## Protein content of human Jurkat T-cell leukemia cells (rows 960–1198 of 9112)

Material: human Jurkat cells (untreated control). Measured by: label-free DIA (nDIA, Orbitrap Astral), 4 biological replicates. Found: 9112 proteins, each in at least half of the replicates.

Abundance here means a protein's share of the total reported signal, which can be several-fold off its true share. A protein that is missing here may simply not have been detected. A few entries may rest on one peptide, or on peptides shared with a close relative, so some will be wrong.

| Rank | Symbol | Protein id | Protein name | Share (%) |
| --- | --- | --- | --- | --- |
| 960 | CSNK2B | P67870 | Casein kinase II subunit beta | 0.018 |
| 961 | WDR43 | Q15061 | WD repeat-containing protein 43 | 0.018 |
| 962 | PMVK | Q15126 | Phosphomevalonate kinase | 0.018 |
| 963 | ATP1A2 | P50993 | Sodium/potassium-transporting ATPase subunit alpha-2 | 0.018 |
| 964 | PSMB6 | P28072 | Proteasome subunit beta type-6 | 0.018 |
| 965 | FTSJ3 | Q8IY81 | pre-rRNA 2'-O-ribose RNA methyltransferase FTSJ3 | 0.018 |
| 966 | MKI67 | P46013 | Proliferation marker protein Ki-67 | 0.018 |
| 967 | PDCD6IP | Q8WUM4 | Programmed cell death 6-interacting protein | 0.018 |
| 968 | NDUFS8 | O00217 | NADH dehydrogenase [ubiquinone] iron-sulfur protein 8, mitochondrial | 0.018 |
| 969 | YBX3 | P16989 | Y-box-binding protein 3 | 0.018 |
| 970 | ANXA7 | P20073 | Annexin A7 | 0.018 |
| 971 | SRPRB | Q9Y5M8 | Signal recognition particle receptor subunit beta | 0.018 |
| 972 | PPIH | O43447 | Peptidyl-prolyl cis-trans isomerase H | 0.018 |
| 973 | SF3B6 | Q9Y3B4 | Splicing factor 3B subunit 6 | 0.018 |
| 974 | EIF2B1 | Q14232 | Translation initiation factor eIF2B subunit alpha | 0.018 |
| 975 | OSTF1 | Q92882 | Osteoclast-stimulating factor 1 | 0.018 |
| 976 | RPS28 | P62857 | Small ribosomal subunit protein eS28 | 0.018 |
| 977 | TMA7B | A0A024R1R8 | Translation machinery-associated protein 7B | 0.018 |
| 978 | PQBP1 | O60828 | Polyglutamine-binding protein 1 | 0.018 |
| 979 | FIS1 | Q9Y3D6 | Mitochondrial fission 1 protein | 0.018 |
| 980 | NSDHL | Q15738 | Sterol-4-alpha-carboxylate 3-dehydrogenase, decarboxylating | 0.018 |
| 981 | RAB10 | P61026 | Ras-related protein Rab-10 | 0.018 |
| 982 | MAPK1 | P28482 | Mitogen-activated protein kinase 1 | 0.018 |
| 983 | DNAJB11 | Q9UBS4 | DnaJ homolog subfamily B member 11 | 0.018 |
| 984 | TCOF1 | Q13428 | Treacle protein | 0.018 |
| 985 | SNW1 | Q13573 | SNW domain-containing protein 1 | 0.018 |
| 986 | CZIB | Q9NWV4 | CXXC motif containing zinc binding protein | 0.018 |
| 987 | ARL3 | P36405 | ADP-ribosylation factor-like protein 3 | 0.018 |
| 988 | ECI2 | O75521 | Enoyl-CoA delta isomerase 2 | 0.018 |
| 989 | POLDIP2 | Q9Y2S7 | Polymerase delta-interacting protein 2 | 0.018 |
| 990 | USP10 | Q14694 | Ubiquitin carboxyl-terminal hydrolase 10 | 0.018 |
| 991 | TMCO1 | Q9UM00 | Calcium load-activated calcium channel | 0.018 |
| 992 | RAB3D | O95716 | Ras-related protein Rab-3D | 0.018 |
| 993 | VCL | P18206 | Vinculin | 0.018 |
| 994 | EIF1B | O60739 | Eukaryotic translation initiation factor 1b | 0.018 |
| 995 | RPRD1B | Q9NQG5 | Regulation of nuclear pre-mRNA domain-containing protein 1B | 0.018 |
| 996 | LETM1 | O95202 | Mitochondrial proton/calcium exchanger protein | 0.018 |
| 997 | EDF1 | O60869 | Endothelial differentiation-related factor 1 | 0.018 |
| 998 | HEATR1 | Q9H583 | HEAT repeat-containing protein 1 | 0.018 |
| 999 | CKAP5 | Q14008 | Cytoskeleton-associated protein 5 | 0.018 |
| 1000 | COPS6 | Q7L5N1 | COP9 signalosome complex subunit 6 | 0.018 |
| 1001 | ATP5MJ | P56378 | ATP synthase F(0) complex subunit j, mitochondrial | 0.018 |
| 1002 | DNAJC7 | Q99615 | DnaJ homolog subfamily C member 7 | 0.018 |
| 1003 | MTHFD2 | P13995 | Bifunctional methylenetetrahydrofolate dehydrogenase/cyclohydrolase, mitochondrial | 0.018 |
| 1004 | GNL3 | Q9BVP2 | Guanine nucleotide-binding protein-like 3 | 0.018 |
| 1005 | DDX19A | Q9NUU7 | ATP-dependent RNA helicase DDX19A | 0.018 |
| 1006 | CSK | P41240 | Tyrosine-protein kinase CSK | 0.018 |
| 1007 | ACO2 | Q99798 | Aconitate hydratase, mitochondrial | 0.018 |
| 1008 | ZYX | Q15942 | Zyxin | 0.017 |
| 1009 | PGLS | O95336 | 6-phosphogluconolactonase | 0.017 |
| 1010 | DNAJC9 | Q8WXX5 | DnaJ homolog subfamily C member 9 | 0.017 |
| 1011 | TUBA4A | P68366 | Tubulin alpha-4A chain | 0.017 |
| 1012 | PTPN6 | P29350 | Tyrosine-protein phosphatase non-receptor type 6 | 0.017 |
| 1013 | DNM1L | O00429 | Dynamin-1-like protein | 0.017 |
| 1014 | PRKAR1A | P10644 | cAMP-dependent protein kinase type I-alpha regulatory subunit | 0.017 |
| 1015 | TNPO2 | O14787 | Transportin-2 | 0.017 |
| 1016 | WBP11 | Q9Y2W2 | WW domain-binding protein 11 | 0.017 |
| 1017 | DAZAP1 | Q96EP5 | DAZ-associated protein 1 | 0.017 |
| 1018 | SMARCC1 | Q92922 | SWI/SNF complex subunit SMARCC1 | 0.017 |
| 1019 | CRKL | P46109 | Crk-like protein | 0.017 |
| 1020 | AIP | O00170 | AH receptor-interacting protein | 0.017 |
| 1021 | SMARCA5 | O60264 | SWI/SNF-related matrix-associated actin-dependent regulator of chromatin subfamily A member 5 | 0.017 |
| 1022 | SUMF2 | Q8NBJ7 | Inactive C-alpha-formylglycine-generating enzyme 2 | 0.017 |
| 1023 | COPG2 | Q9UBF2 | Coatomer subunit gamma-2 | 0.017 |
| 1024 | PRRC2C | Q9Y520 | Protein PRRC2C | 0.017 |
| 1025 | WDR12 | Q9GZL7 | Ribosome biogenesis protein WDR12 | 0.017 |
| 1026 | HACD3 | Q9P035 | Very-long-chain (3R)-3-hydroxyacyl-CoA dehydratase 3 | 0.017 |
| 1027 | DECR1 | Q16698 | 2,4-dienoyl-CoA reductase [(3E)-enoyl-CoA-producing], mitochondrial | 0.017 |
| 1028 | UFM1 | P61960 | Ubiquitin-fold modifier 1 | 0.017 |
| 1029 | CNPY2 | Q9Y2B0 | Protein canopy homolog 2 | 0.017 |
| 1030 | NQO2 | P16083 | Ribosyldihydronicotinamide dehydrogenase [quinone] | 0.017 |
| 1031 | EIF4E | P06730 | Eukaryotic translation initiation factor 4E | 0.017 |
| 1032 | PNPT1 | Q8TCS8 | Polyribonucleotide nucleotidyltransferase 1, mitochondrial | 0.017 |
| 1033 | SEC31A | O94979 | Protein transport protein Sec31A | 0.017 |
| 1034 | ATP6V1G2 | O95670 | V-type proton ATPase subunit G 2 | 0.017 |
| 1035 | USO1 | O60763 | General vesicular transport factor p115 | 0.017 |
| 1036 | TBCB | Q99426 | Tubulin-folding cofactor B | 0.017 |
| 1037 | MRPS23 | Q9Y3D9 | Small ribosomal subunit protein mS23 | 0.017 |
| 1038 | ZC3HAV1 | Q7Z2W4 | Zinc finger CCCH-type antiviral protein 1 | 0.017 |
| 1039 | NUDCD2 | Q8WVJ2 | NudC domain-containing protein 2 | 0.017 |
| 1040 | VBP1 | P61758 | Prefoldin subunit 3 | 0.017 |
| 1041 | PRPF40A | O75400 | Pre-mRNA-processing factor 40 homolog A | 0.017 |
| 1042 | NOC2L | Q9Y3T9 | Nucleolar complex protein 2 homolog | 0.017 |
| 1043 | PPP2R5C | Q13362 | Serine/threonine-protein phosphatase 2A 56 kDa regulatory subunit gamma isoform | 0.017 |
| 1044 | SCCPDH | Q8NBX0 | Saccharopine dehydrogenase-like oxidoreductase | 0.017 |
| 1045 | DNAJB1 | P25685 | DnaJ homolog subfamily B member 1 | 0.017 |
| 1046 | CHD4 | Q14839 | Chromodomain-helicase-DNA-binding protein 4 | 0.017 |
| 1047 | GGH | Q92820 | Gamma-glutamyl hydrolase | 0.017 |
| 1048 | BPNT1 | O95861 | 3'(2'),5'-bisphosphate nucleotidase 1 | 0.017 |
| 1049 | CLTA | P09496 | Clathrin light chain A | 0.017 |
| 1050 | PMPCA | Q10713 | Mitochondrial-processing peptidase subunit alpha | 0.016 |
| 1051 | RRP12 | Q5JTH9 | RRP12-like protein | 0.016 |
| 1052 | CDK2 | P24941 | Cyclin-dependent kinase 2 | 0.016 |
| 1053 | PSMD5 | Q16401 | 26S proteasome non-ATPase regulatory subunit 5 | 0.016 |
| 1054 | BRIX1 | Q8TDN6 | Ribosome biogenesis protein BRX1 homolog | 0.016 |
| 1055 | DBNL | Q9UJU6 | Drebrin-like protein | 0.016 |
| 1056 | CMPK1 | P30085 | UMP-CMP kinase | 0.016 |
| 1057 | EHD3 | Q9NZN3 | EH domain-containing protein 3 | 0.016 |
| 1058 | LSM4 | Q9Y4Z0 | U6 snRNA-associated Sm-like protein LSm4 | 0.016 |
| 1059 | SMC4 | Q9NTJ3 | Structural maintenance of chromosomes protein 4 | 0.016 |
| 1060 | ACIN1 | Q9UKV3 | Apoptotic chromatin condensation inducer in the nucleus | 0.016 |
| 1061 | MRPL46 | Q9H2W6 | Large ribosomal subunit protein mL46 | 0.016 |
| 1062 | DLAT | P10515 | Dihydrolipoyllysine-residue acetyltransferase component of pyruvate dehydrogenase complex, mitochondrial | 0.016 |
| 1063 | CARS1 | P49589 | Cysteine--tRNA ligase, cytoplasmic | 0.016 |
| 1064 | COPZ1 | P61923 | Coatomer subunit zeta-1 | 0.016 |
| 1065 | UQCRQ | O14949 | Cytochrome b-c1 complex subunit 8 | 0.016 |
| 1066 | DERL1 | Q9BUN8 | Derlin-1 | 0.016 |
| 1067 | SLC35B2 | Q8TB61 | Adenosine 3'-phospho 5'-phosphosulfate transporter 1 | 0.016 |
| 1068 | PTRHD1 | Q6GMV3 | Putative peptidyl-tRNA hydrolase PTRHD1 | 0.016 |
| 1069 | SSR1 | P43307 | Translocon-associated protein subunit alpha | 0.016 |
| 1070 | ELAC2 | Q9BQ52 | Zinc phosphodiesterase ELAC protein 2 | 0.016 |
| 1071 | LSS | P48449 | Lanosterol synthase | 0.016 |
| 1072 | CDK6 | Q00534 | Cyclin-dependent kinase 6 | 0.016 |
| 1073 | CTNNBL1 | Q8WYA6 | Beta-catenin-like protein 1 | 0.016 |
| 1074 | TYMS | P04818 | Thymidylate synthase | 0.016 |
| 1075 | ATP6V1B2 | P21281 | V-type proton ATPase subunit B, brain isoform | 0.016 |
| 1076 | SPTBN1 | Q01082 | Spectrin beta chain, non-erythrocytic 1 | 0.016 |
| 1077 | NUP107 | P57740 | Nuclear pore complex protein Nup107 | 0.016 |
| 1078 | DDX18 | Q9NVP1 | ATP-dependent RNA helicase DDX18 | 0.016 |
| 1079 | MAPK14 | Q16539 | Mitogen-activated protein kinase 14 | 0.016 |
| 1080 | PMPCB | O75439 | Mitochondrial-processing peptidase subunit beta | 0.016 |
| 1081 | AK2 | P54819 | Adenylate kinase 2, mitochondrial | 0.016 |
| 1082 | AP2A1 | O95782 | AP-2 complex subunit alpha-1 | 0.016 |
| 1083 | PGRMC2 | O15173 | Membrane-associated progesterone receptor component 2 | 0.016 |
| 1084 | IMMT | Q16891 | MICOS complex subunit MIC60 | 0.016 |
| 1085 | DCTN2 | Q13561 | Dynactin subunit 2 | 0.016 |
| 1086 | H1-10 | Q92522 | Histone H1.10 | 0.016 |
| 1087 | SUCLG1 | P53597 | Succinate--CoA ligase [ADP/GDP-forming] subunit alpha, mitochondrial | 0.016 |
| 1088 | GTF2I | P78347 | General transcription factor II-I | 0.016 |
| 1089 | NDUFA8 | P51970 | NADH dehydrogenase [ubiquinone] 1 alpha subcomplex subunit 8 | 0.016 |
| 1090 | NSFL1C | Q9UNZ2 | NSFL1 cofactor p47 | 0.016 |
| 1091 | GSTK1 | Q9Y2Q3 | Glutathione S-transferase kappa 1 | 0.016 |
| 1092 | PPIL3 | Q9H2H8 | Peptidyl-prolyl cis-trans isomerase-like 3 | 0.016 |
| 1093 | GSTM3 | P21266 | Glutathione S-transferase Mu 3 | 0.016 |
| 1094 | NHP2 | Q9NX24 | H/ACA ribonucleoprotein complex subunit 2 | 0.016 |
| 1095 | RPL7L1 | Q6DKI1 | Ribosomal protein uL30-like | 0.016 |
| 1096 | GNL1 | P36915 | Guanine nucleotide-binding protein-like 1 | 0.016 |
| 1097 | STK24 | Q9Y6E0 | Serine/threonine-protein kinase 24 | 0.016 |
| 1098 | BAG6 | P46379 | Large proline-rich protein BAG6 | 0.016 |
| 1099 | SF1 | Q15637 | Splicing factor 1 | 0.016 |
| 1100 | DDX27 | Q96GQ7 | Probable ATP-dependent RNA helicase DDX27 | 0.016 |
| 1101 | MTA2 | O94776 | Metastasis-associated protein MTA2 | 0.016 |
| 1102 | NDRG3 | Q9UGV2 | Protein NDRG3 | 0.016 |
| 1103 | SPCS3 | P61009 | Signal peptidase complex subunit 3 | 0.016 |
| 1104 | ECHS1 | P30084 | Enoyl-CoA hydratase, mitochondrial | 0.016 |
| 1105 | TRIM25 | Q14258 | E3 ubiquitin/ISG15 ligase TRIM25 | 0.016 |
| 1106 | HNRNPUL2 | Q1KMD3 | Heterogeneous nuclear ribonucleoprotein U-like protein 2 | 0.016 |
| 1107 | DTYMK | P23919 | Thymidylate kinase | 0.016 |
| 1108 | REXO2 | Q9Y3B8 | Oligoribonuclease, mitochondrial | 0.016 |
| 1109 | SF3A2 | Q15428 | Splicing factor 3A subunit 2 | 0.016 |
| 1110 | MAGEA8 | P43361 | Melanoma-associated antigen 8 | 0.016 |
| 1111 | ALDH9A1 | P49189 | 4-trimethylaminobutyraldehyde dehydrogenase | 0.016 |
| 1112 | GNPDA1 | P46926 | Glucosamine-6-phosphate deaminase 1 | 0.016 |
| 1113 | ATF1 | P18846 | Cyclic AMP-dependent transcription factor ATF-1 | 0.016 |
| 1114 | SRRM1 | Q8IYB3 | Serine/arginine repetitive matrix protein 1 | 0.016 |
| 1115 | HIBCH | Q6NVY1 | 3-hydroxyisobutyryl-CoA hydrolase, mitochondrial | 0.016 |
| 1116 | CPOX | P36551 | Oxygen-dependent coproporphyrinogen-III oxidase, mitochondrial | 0.016 |
| 1117 | LUC7L | Q9NQ29 | Putative RNA-binding protein Luc7-like 1 | 0.016 |
| 1118 | MLEC | Q14165 | Malectin | 0.016 |
| 1119 | PRKACB | P22694 | cAMP-dependent protein kinase catalytic subunit beta | 0.016 |
| 1120 | TIA1 | P31483 | Cytotoxic granule associated RNA binding protein TIA1 | 0.016 |
| 1121 | PPP1CB | P62140 | Serine/threonine-protein phosphatase PP1-beta catalytic subunit | 0.016 |
| 1122 | PPP5C | P53041 | Serine/threonine-protein phosphatase 5 | 0.016 |
| 1123 | DPY30 | Q9C005 | Protein dpy-30 homolog | 0.016 |
| 1124 | RCN1 | Q15293 | Reticulocalbin-1 | 0.016 |
| 1125 | PPP1R7 | Q15435 | Protein phosphatase 1 regulatory subunit 7 | 0.016 |
| 1126 | SLC2A1 | P11166 | Solute carrier family 2, facilitated glucose transporter member 1 | 0.016 |
| 1127 | DNMT1 | P26358 | DNA (cytosine-5)-methyltransferase 1 | 0.016 |
| 1128 | SYNE1 | Q8NF91 | Nesprin-1 | 0.016 |
| 1129 | DNAJA2 | O60884 | DnaJ homolog subfamily A member 2 | 0.015 |
| 1130 | GNPNAT1 | Q96EK6 | Glucosamine 6-phosphate N-acetyltransferase | 0.015 |
| 1131 | ISOC1 | Q96CN7 | Isochorismatase domain-containing protein 1 | 0.015 |
| 1132 | EFHD2 | Q96C19 | EF-hand domain-containing protein D2 | 0.015 |
| 1133 | DPP3 | Q9NY33 | Dipeptidyl peptidase 3 | 0.015 |
| 1134 | GNAI2 | P04899 | Guanine nucleotide-binding protein G(i) subunit alpha-2 | 0.015 |
| 1135 | IPO4 | Q8TEX9 | Importin-4 | 0.015 |
| 1136 | PSMG2 | Q969U7 | Proteasome assembly chaperone 2 | 0.015 |
| 1137 | SYNGR2 | O43760 | Synaptogyrin-2 | 0.015 |
| 1138 | B2M | P61769 | Beta-2-microglobulin | 0.015 |
| 1139 | DNM3 | Q9UQ16 | Dynamin-3 | 0.015 |
| 1140 | AKR1A1 | P14550 | Aldo-keto reductase family 1 member A1 | 0.015 |
| 1141 | PSMG1 | O95456 | Proteasome assembly chaperone 1 | 0.015 |
| 1142 | ZC3H11A | O75152 | Zinc finger CCCH domain-containing protein 11A | 0.015 |
| 1143 | UBA2 | Q9UBT2 | SUMO-activating enzyme subunit 2 | 0.015 |
| 1144 | EMG1 | Q92979 | Ribosomal RNA small subunit methyltransferase NEP1 | 0.015 |
| 1145 | PAPSS1 | O43252 | Bifunctional 3'-phosphoadenosine 5'-phosphosulfate synthase 1 | 0.015 |
| 1146 | GRSF1 | Q12849 | G-rich sequence factor 1 | 0.015 |
| 1147 | SEC13 | P55735 | Protein SEC13 homolog | 0.015 |
| 1148 | RBM39 | Q14498 | RNA-binding protein 39 | 0.015 |
| 1149 | PYCR1 | P32322 | Pyrroline-5-carboxylate reductase 1, mitochondrial | 0.015 |
| 1150 | NAA50 | Q9GZZ1 | N-alpha-acetyltransferase 50 | 0.015 |
| 1151 | TPP2 | P29144 | Tripeptidyl-peptidase 2 | 0.015 |
| 1152 | CDC5L | Q99459 | Cell division cycle 5-like protein | 0.015 |
| 1153 | CYFIP2 | Q96F07 | Cytoplasmic FMR1-interacting protein 2 | 0.015 |
| 1154 | GYG1 | P46976 | Glycogenin-1 | 0.015 |
| 1155 | NIP7 | Q9Y221 | 60S ribosome subunit biogenesis protein NIP7 homolog | 0.015 |
| 1156 | UCHL3 | P15374 | Ubiquitin carboxyl-terminal hydrolase isozyme L3 | 0.015 |
| 1157 | NUP153 | P49790 | Nuclear pore complex protein Nup153 | 0.015 |
| 1158 | NDUFS3 | O75489 | NADH dehydrogenase [ubiquinone] iron-sulfur protein 3, mitochondrial | 0.015 |
| 1159 | PSMD12 | O00232 | 26S proteasome non-ATPase regulatory subunit 12 | 0.015 |
| 1160 | RFC5 | P40937 | Replication factor C subunit 5 | 0.015 |
| 1161 | PDHB | P11177 | Pyruvate dehydrogenase E1 component subunit beta, mitochondrial | 0.015 |
| 1162 | NIT2 | Q9NQR4 | Omega-amidase NIT2 | 0.015 |
| 1163 | PGM2 | Q96G03 | Phosphopentomutase | 0.015 |
| 1164 | XRCC1 | P18887 | DNA repair protein XRCC1 | 0.015 |
| 1165 | ARL6IP5 | O75915 | PRA1 family protein 3 | 0.015 |
| 1166 | MBNL1 | Q9NR56 | Muscleblind-like protein 1 | 0.015 |
| 1167 | SCD | O00767 | Stearoyl-CoA desaturase | 0.015 |
| 1168 | DNM2 | P50570 | Dynamin-2 | 0.015 |
| 1169 | PCMT1 | P22061 | Protein-L-isoaspartate(D-aspartate) O-methyltransferase | 0.015 |
| 1170 | SACM1L | Q9NTJ5 | Phosphatidylinositol-3-phosphatase SAC1 | 0.015 |
| 1171 | CHD3 | Q12873 | Chromodomain-helicase-DNA-binding protein 3 | 0.015 |
| 1172 | ADK | P55263 | Adenosine kinase | 0.015 |
| 1173 | COPS8 | Q99627 | COP9 signalosome complex subunit 8 | 0.015 |
| 1174 | KIF5C | O60282 | Kinesin heavy chain isoform 5C | 0.015 |
| 1175 | RAB32 | Q13637 | Ras-related protein Rab-32 | 0.015 |
| 1176 | ITGAE | P38570 | Integrin alpha-E | 0.015 |
| 1177 | HEXB | P07686 | Beta-hexosaminidase subunit beta | 0.015 |
| 1178 | RECQL | P46063 | ATP-dependent DNA helicase Q1 | 0.015 |
| 1179 | RSU1 | Q15404 | Ras suppressor protein 1 | 0.015 |
| 1180 | MYG1 | Q9HB07 | MYG1 exonuclease | 0.015 |
| 1181 | STK26 | Q9P289 | Serine/threonine-protein kinase 26 | 0.015 |
| 1182 | GIPC3 | Q8TF64 | PDZ domain-containing protein GIPC3 | 0.015 |
| 1183 | HNRNPUL1 | Q9BUJ2 | Heterogeneous nuclear ribonucleoprotein U-like protein 1 | 0.015 |
| 1184 | PFKL | P17858 | ATP-dependent 6-phosphofructokinase, liver type | 0.014 |
| 1185 | MTCH2 | Q9Y6C9 | Mitochondrial carrier homolog 2 | 0.014 |
| 1186 | COMMD4 | Q9H0A8 | COMM domain-containing protein 4 | 0.014 |
| 1187 | SSR4 | P51571 | Translocon-associated protein subunit delta | 0.014 |
| 1188 | SOD2 | P04179 | Superoxide dismutase [Mn], mitochondrial | 0.014 |
| 1189 | PYCR2 | Q96C36 | Pyrroline-5-carboxylate reductase 2 | 0.014 |
| 1190 | MYCBP | Q99417 | c-Myc-binding protein | 0.014 |
| 1191 | ARF6 | P62330 | ADP-ribosylation factor 6 | 0.014 |
| 1192 | DNPEP | Q9ULA0 | Aspartyl aminopeptidase | 0.014 |
| 1193 | RAB8B | Q92930 | Ras-related protein Rab-8B | 0.014 |
| 1194 | EDC4 | Q6P2E9 | Enhancer of mRNA-decapping protein 4 | 0.014 |
| 1195 | AASDHPPT | Q9NRN7 | L-aminoadipate-semialdehyde dehydrogenase-phosphopantetheinyl transferase | 0.014 |
| 1196 | RNPEP | Q9H4A4 | Aminopeptidase B | 0.014 |
| 1197 | POLR1C | O15160 | DNA-directed RNA polymerases I and III subunit RPAC1 | 0.014 |
| 1198 | TAPBP | O15533 | Tapasin | 0.014 |